**Homo sapiens Serine/arginine-rich splicing factor 2 (SRSF2) (entries 1 to 269 of 1078)**

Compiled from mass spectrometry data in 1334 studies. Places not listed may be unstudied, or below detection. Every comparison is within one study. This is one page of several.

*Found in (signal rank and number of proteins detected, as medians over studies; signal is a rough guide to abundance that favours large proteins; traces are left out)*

• VL-17A cells: #50 of 6100 (1 study)
• ventricular zone: #40 of 2600 (1 study)
• iPSC-derived dopaminergic neurons: #75 of 8800 (1 study)
• cortical plate: #43 of 2600 (1 study)
• Merkel cell carcinoma xenograft tumor (Homo sapiens with Mus musculus): #140 of 11000 (1 study)
• NLF cells: #82 of 3600 (1 study)
• NBL-S cells: #86 of 3900 (1 study)
• A2780 cells: #120 of 7300 (3 studies, 110 to 1400)
• HEK293 Flp-In cells: #140 of 8400 (1 study)
• HK-2 cells: #110 of 4600 (2 studies, 67 to 160)
• melanoma: #130 of 6100 (2 studies, 120 to 140)
• HD-MB03 cells: #110 of 4300 (2 studies, 47 to 180)
• iPSC-derived midbrain progenitor cells: #140 of 6700 (1 study)
• brain organoids (Homo sapiens with Oropouche virus): #130 of 5200 (1 study)
• AML cells: #160 of 6000 (3 studies, 51 to 430)
• H460 cells: #110 of 3000 (1 study)
• intermediate monocytes: #140 of 4100 (1 study)
• stem cell-derived islets: #160 of 4700 (1 study)
• mobilized peripheral blood CD34+ cells: #220 of 8300 (1 study)
• IMR-32 cells: #140 of 3200 (1 study)
• MAST109 cells: #230 of 8700 (1 study)
• HEL cells: #190 of 5500 (1 study)
• prostate cancer cells: #240 of 8400 (2 studies, 140 to 340)
• pheochromocytoma cells: #160 of 3600 (1 study)
• neural stem cells: #250 of 8400 (2 studies, 160 to 340)
• trophectoderm-like cells: #260 of 8600 (1 study)
• leukemic stem/progenitor cells: #250 of 7800 (1 study)
• hematopoietic stem cells: #170 of 3500 (1 study)
• Mast97 cells: #270 of 8700 (1 study)
• lymphoma cell lines: #270 of 9100 (1 study)
• peripheral blood AML blasts: #210 of 5500 (1 study)
• BeWo b30 cells: #180 of 4000 (1 study)
• Flp-In 293 cells: #250 of 7700 (1 study)
• SCC61 cells: #170 of 3300 (1 study)
• KCNR cells: #280 of 8700 (1 study)
• acute myeloid leukemia cells: #200 of 4300 (1 study)
• H1975 cells: #170 of 3000 (1 study)
• T-ALL cells: #140 of 2100 (1 study)
• melanoma tumor: #160 of 2700 (1 study)
• diffuse intrinsic pontine glioma cells: #160 of 2600 (1 study)
• spleen: #180 of 3200 (1 study)
• lung adenocarcinoma: #220 of 4800 (2 studies, 150 to 290)
• OE33 cells: #210 of 4600 (2 studies, 88 to 340)
• transplanted colon organoids: #220 of 4700 (1 study)
• OPM-2 cells: #290 of 8100 (1 study)
• EBC-1 cells: #220 of 5000 (2 studies, 210 to 240)
• imBMEP-A cells: #190 of 3500 (1 study)
• SK-MEL-239 cells: #220 of 4700 (1 study)
• Burkitt lymphoma tumor: #230 of 4900 (1 study)
• colon organoids: #190 of 3300 (3 studies, 100 to 1000)
• kidney organoids: #210 of 3800 (2 studies, 130 to 290)
• differentiated SH-SY5Y cells: #120 of 1300 (1 study)
• breast tumor: #230 of 4600 (5 studies, 170 to 1100)
• LP-1 cells: #310 of 8100 (1 study)
• HEK293 cells: #260 of 5500 (49 studies, middle half 180 to 480)
• SH-SY5Y cells: #300 of 7100 (15 studies, middle half 220 to 660)
• colon cancer cells: #280 of 6100 (1 study)
• LGG275 astrocytoma cells: #260 of 5300 (1 study)
• CD8+ CAR-T cells: #280 of 6400 (1 study)
• chorionic villus: #93 of 680 (1 study)
• KM12SM cells: #300 of 6700 (1 study)
• KM12C cells: #300 of 6800 (1 study)
• NCI-H23 cells: #290 of 6100 (2 studies, 170 to 410)
• neural progenitor cells: #250 of 4700 (4 studies, 240 to 290)
• umbilical cord blood: #170 of 2200 (1 study)
• OVCAR-3 cells: #320 of 7300 (3 studies, 110 to 910)
• LNCaP AI cells: #310 of 6700 (1 study)
• pluripotent stem cells: #290 of 5600 (1 study)
• SW1463 cells: #360 of 8600 (1 study)
• T cells: #240 of 4000 (7 studies, 160 to 380)
• thymus: #220 of 3100 (1 study)
• oral squamous cell carcinoma: #260 of 4600 (1 study)
• head and neck squamous cell carcinoma tumor: #380 of 9200 (1 study)
• cholangiocytes: #340 of 7500 (1 study)
• HAP1 cells: #330 of 7000 (11 studies, middle half 220 to 970)
• iPSC-derived skeletal muscle cells: #140 of 1200 (1 study)
• HEK293T cells (Homo sapiens with Human immunodeficiency virus 2): #120 of 820 (1 study)
• 143B cells: #270 of 4500 (1 study)
• HEK293A cells: #270 of 4400 (1 study)
• A549-ACE2 cells (Homo sapiens with Severe acute respiratory syndrome-related coronavirus): #310 of 5700 (1 study)
• lung alveoli: #170 of 1700 (1 study)
• gingival fibroblasts (Homo sapiens with Human alphaherpesvirus 1): #300 of 5200 (1 study)
• rectal cancer: #270 of 4000 (1 study)
• MD55A3 cells: #370 of 7700 (1 study)
• HepG2 cells: #340 of 6400 (18 studies, middle half 240 to 590)
• SEM cells: #390 of 8100 (1 study)
• SK-N-BE(2)-C cells: #290 of 4700 (1 study)
• Jurkat cells: #330 of 5600 (17 studies, middle half 190 to 460)
• SUP-T1 cells: #230 of 2700 (2 studies, 120 to 340)
• A431 cells: #350 of 6200 (4 studies, 110 to 890)
• SNU-387 cells: #360 of 6300 (2 studies, 180 to 530)
• BE(2)-C cells: #340 of 5400 (2 studies, 150 to 530)
• OMM2.5 cells: #270 of 3400 (1 study)
• mature scar: #170 of 1400 (1 study)
• SCC-25 cells: #260 of 3300 (1 study)
• pelvis: #340 of 5400 (1 study)
• CD4+ CAR-T cells: #330 of 5100 (1 study)
• BT40 cells: #320 of 4600 (1 study)
• OCI cells: #250 of 2900 (1 study)
• DKFZ-BT66 cells: #360 of 5700 (1 study)
• OVCAR-8 cells: #370 of 6000 (3 studies, 220 to 1500)
• HEK293T cells (Homo sapiens with Human immunodeficiency virus 1): #130 of 800 (1 study)
• Purkinje cells: #280 of 3400 (1 study)
• iPSC-derived cardiac cells: #400 of 6800 (1 study)
• AMO-1 cells: #310 of 3900 (2 studies, 140 to 490)
• H1944 cells: #260 of 2700 (1 study)
• SKOV3-IP1 cells: #400 of 6300 (1 study)
• naive B cells: #290 of 3300 (2 studies, 160 to 420)
• Huh7 xenograft tumor (Homo sapiens with Mus musculus): #340 of 4400 (1 study)
• honeycomb cyst airway: #300 of 3500 (1 study)
• ABC-1 cells: #290 of 3300 (1 study)
• KGN cells: #330 of 4100 (3 studies, 320 to 750)
• H1299 cells: #440 of 7300 (3 studies, 370 to 740)
• A549 cells (Homo sapiens with Influenza A virus): #470 of 8600 (3 studies, 420 to 710)
• JeKo-1 cells: #380 of 5500 (1 study)
• bone marrow leukemic blasts: #240 of 2200 (1 study)
• iPSC-derived endothelial cells: #420 of 6700 (1 study)
• iPSC-derived astrocytes (Homo sapiens with JC polyomavirus): #450 of 7600 (1 study)
• Ramos cells: #350 of 4500 (5 studies, 140 to 570)
• HT-1080 cells: #370 of 5000 (5 studies, 250 to 1100)
• AGS cells: #380 of 5300 (3 studies, 220 to 400)
• articular chondrocytes: #450 of 7200 (1 study)
• SiHa cells (Homo sapiens with Human papillomavirus type 16): #330 of 3900 (1 study)
• Huh7 cells (Homo sapiens with Zika virus): #230 of 1800 (1 study)
• SW620 cells: #430 of 6500 (5 studies, 250 to 730)
• SK-N-BE(2) cells: #430 of 6600 (2 studies, 240 to 620)
• 1321N1 cells: #550 of 11000 (1 study)
• K562 cells: #420 of 6000 (22 studies, middle half 190 to 640)
• colon goblet cells: #450 of 6800 (1 study)
• MV4-11 cells: #430 of 6300 (6 studies, 220 to 1300)
• HT-29 cells: #460 of 7100 (6 studies, 180 to 2000)
• PC-3 and PC-3M cells: #280 of 2600 (1 study)
• HEK293T cells: #390 of 5100 (46 studies, middle half 300 to 720)
• liver sinusoidal endothelial cells: #460 of 6800 (1 study)
• T-REx-293 cells: #460 of 7100 (2 studies, 410 to 520)
• vertebra: #420 of 5700 (1 study)
• Panc-1 cells: #400 of 5300 (9 studies, middle half 310 to 600)
• Huh7 cells (Homo sapiens with Dengue virus): #240 of 1800 (1 study)
• AC16 cells: #450 of 6500 (2 studies, 140 to 760)
• OMM2.3 cells: #320 of 3300 (1 study)
• ovarian tumor: #480 of 7300 (3 studies, 440 to 780)
• peripheral blood leukemia cells: #420 of 5600 (3 studies, 250 to 450)
• cultured cancer cells: #510 of 8300 (1 study)
• LUHMES cells: #390 of 4700 (2 studies, 230 to 540)
• MDA-MB-436 cells: #230 of 1600 (1 study)
• KG-1a cells: #440 of 6000 (1 study)
• 451Lu cells: #360 of 4000 (1 study)
• RPMI-8226 cells: #400 of 4900 (3 studies, 370 to 1200)
• SET-2 cells: #440 of 5900 (1 study)
• H441 cells: #500 of 7600 (3 studies, 500 to 600)
• RD cells: #510 of 7700 (2 studies, 440 to 580)
• gastric cancer cell lines: #500 of 7500 (1 study)
• brainstem organoids: #320 of 3000 (1 study)
• RCC4 cells: #470 of 6300 (1 study)
• HUVEC: #460 of 6000 (7 studies, 250 to 4300)
• THP-1 macrophages: #380 of 4000 (10 studies, middle half 230 to 590)
• C3A cells: #350 of 3400 (1 study)
• neuroblastoma cells: #240 of 1600 (3 studies, 130 to 700)
• BJ-5ta cells: #480 of 6400 (1 study)
• SK-BR-3 cells: #450 of 5600 (3 studies, 200 to 3900)
• neural stem cell spheroids: #310 of 2600 (1 study)
• chronic lymphocytic leukemia cells: #380 of 3800 (3 studies, 260 to 710)
• CD8+ T cells: #300 of 2400 (4 studies, 240 to 520)
• cardiac organoids: #430 of 5000 (2 studies, 380 to 490)
• gastric tumor tissue immune cells: #250 of 1600 (1 study)
• thyroid gland: #330 of 2800 (2 studies, 200 to 460)
• HEK293T cells (Homo sapiens with Severe acute respiratory syndrome coronavirus 2): #450 of 5200 (1 study)
• endometrium: #390 of 4000 (1 study)
• SIG-M5 cells: #470 of 5800 (1 study)
• HPB-ALL cells: #350 of 3200 (1 study)
• NB1 cells: #570 of 8300 (2 studies, 450 to 690)
• iPSC-derived neurons: #510 of 6800 (6 studies, 190 to 1100)
• LS174T cells: #430 of 4700 (2 studies, 300 to 560)
• endothelial colony forming cells: #580 of 8300 (1 study)
• ChiPS4 cells: #390 of 3900 (1 study)
• HMEC-1 cells: #370 of 3300 (1 study)
• Mono-Mac-6 cells: #500 of 6000 (1 study)
• A549 cells: #500 of 6200 (29 studies, middle half 370 to 1100)
• MIA PaCa-2 cells: #450 of 5000 (12 studies, middle half 360 to 760)
• esophagus: #440 of 4600 (4 studies, 120 to 1600)
• A375 cells: #480 of 5500 (13 studies, middle half 270 to 750)
• B cells: #350 of 2900 (3 studies, 140 to 1000)
• HSC-6 cells: #370 of 3200 (1 study)
• KARPAS-45 cells: #380 of 3400 (1 study)
• Expi293F cells: #380 of 3400 (1 study)
• 1411H cells: #300 of 2100 (1 study)
• SW480 cells: #530 of 6500 (9 studies, middle half 370 to 660)
• naive T cells: #480 of 5400 (1 study)
• JSQ-3 cells: #380 of 3300 (1 study)
• brain microvascular endothelial cells: #490 of 5300 (3 studies, 300 to 630)
• HGEK-16 gingival keratinocytes (Homo sapiens with Aggregatibacter aphrophilus): #390 of 3300 (1 study)
• monocytes: #360 of 2900 (4 studies, 94 to 1000)
• MM.1S cells: #510 of 5600 (8 studies, middle half 320 to 1300)
• CD34+ bone marrow cells: #430 of 4100 (1 study)
• Ishikawa cells: #500 of 5400 (2 studies, 360 to 630)
• small airway: #350 of 2600 (1 study)
• dermal lymphatic endothelial cells: #460 of 4600 (1 study)
• patient-derived glioblastoma cells: #440 of 4100 (1 study)
• A375R cells: #520 of 5600 (1 study)
• HGEK-16 gingival keratinocytes (Homo sapiens with Aggregatibacter aphrophilus with Aggregatibacter actinomycetemcomitans): #400 of 3300 (1 study)
• DKFZ-BT40 cells: #520 of 5600 (1 study)
• olfactory mucosa: #400 of 3300 (1 study)
• differentiated neural progenitor cells: #530 of 5900 (1 study)
• RKO cells: #500 of 5200 (9 studies, middle half 320 to 620)
• 22Rv1 cells: #500 of 5100 (8 studies, middle half 230 to 750)
• pancreatic neuroendocrine neoplasm: #580 of 7000 (1 study)
• PL-21 cells: #520 of 5700 (1 study)
• SD-1 cells: #530 of 5700 (1 study)
• TIG-3 cells: #570 of 6700 (1 study)
• RS4;11 cells: #530 of 5800 (1 study)
• LOUCY cells: #420 of 3600 (1 study)
• SUM159PT cells: #520 of 5500 (5 studies, 250 to 3600)
• amniotic fluid cells: #370 of 2700 (1 study)
• iPSC-derived microglia: #570 of 6500 (3 studies, 540 to 2100)
• skull: #460 of 4200 (2 studies, 420 to 490)
• HCT116 cells: #480 of 4700 (32 studies, middle half 400 to 820)
• ALL-SIL cells: #410 of 3300 (1 study)
• A549-ACE2 cells: #530 of 5700 (3 studies, 240 to 1500)
• THP-1 cells: #490 of 4800 (16 studies, middle half 300 to 800)
• intrahepatic cholangiocarcinoma cell lines: #360 of 2700 (1 study)
• SK-HEP-1 cells: #430 of 3600 (1 study)
• KG-1 cells: #550 of 6000 (1 study)
• HepAD38 cells: #480 of 4400 (1 study)
• OCI-AML5 cells: #550 of 5900 (1 study)
• HGEK-16 gingival keratinocytes: #400 of 3100 (1 study)
• QH cells: #430 of 3500 (1 study)
• cortical neurons: #340 of 2200 (1 study)
• COR-L24 cells: #670 of 8500 (1 study)
• frontal lobe: #400 of 3000 (1 study)
• HGEK-16 gingival keratinocytes (Homo sapiens with Aggregatibacter actinomycetemcomitans): #420 of 3300 (1 study)
• THP-1 cells (Homo sapiens with Semliki Forest virus): #520 of 4900 (1 study)
• UT-7 cells: #570 of 5900 (1 study)
• intestine: #360 of 2400 (2 studies, 280 to 440)
• A549-ACE2 cells (Homo sapiens with Severe acute respiratory syndrome coronavirus 2): #560 of 5700 (3 studies, 320 to 1500)
• activated CD4+ T cells: #440 of 3400 (1 study)
• SK-N-SH cells: #430 of 3300 (1 study)
• ML-2 cells: #570 of 5800 (1 study)
• CCRF-CEM cells: #450 of 3600 (1 study)
• SK-N-SH cells (Homo sapiens with Japanese encephalitis virus): #420 of 3200 (1 study)
• SK-N-SH cells (Homo sapiens with West Nile virus): #420 of 3200 (1 study)
• MM6 cells: #580 of 5900 (1 study)
• umbilical vein endothelial cells: #480 of 4100 (6 studies, 330 to 650)
• 2102Ep cells: #430 of 3200 (1 study)
• iPSC-derived midbrain dopaminergic neurons: #630 of 6800 (2 studies, 210 to 1000)
• WM239A cells: #640 of 7200 (1 study)
• HEL92.1.7 cells: #580 of 5800 (1 study)
• U2OS cells: #520 of 4700 (17 studies, middle half 390 to 890)
• liver metastasis: #650 of 7000 (1 study)
• memory T cells: #580 of 5500 (1 study)
• PLB-985 cells: #600 of 5900 (1 study)
• WaGa cells (Homo sapiens with Merkel cell polyomavirus): #500 of 4200 (1 study)
• TT cells: #700 of 8100 (1 study)
• SU.86.86 cells: #700 of 7900 (1 study)
• OE19 cells: #450 of 3200 (1 study)
• teratoma: #460 of 3400 (1 study)
• P12-ICHIKAWA cells: #450 of 3300 (1 study)
• Ewing sarcoma cells: #670 of 7300 (1 study)
• prostate: #400 of 2500 (4 studies, 120 to 1400)
• MCF10A cells: #530 of 4500 (10 studies, middle half 390 to 670)
• epidermis: #370 of 2200 (2 studies, 180 to 560)
• A549 cells (Homo sapiens with Influenza B virus): #580 of 5300 (1 study)
• induced regulatory T cells: #470 of 3500 (1 study)
• RERF-LC-KJ cells: #450 of 3300 (1 study)
• patient-derived tumoroids: #650 of 6600 (1 study)
• EGI-1 cells: #610 of 5800 (1 study)
• SK-MEL-28 cells: #670 of 7000 (2 studies, 620 to 710)
• skin tumor: #640 of 6500 (1 study)
• SK-N-BE(2) cells (Homo sapiens with Human alphaherpesvirus 3): #600 of 5600 (1 study)
• NCI-H1650 cells: #460 of 3300 (1 study)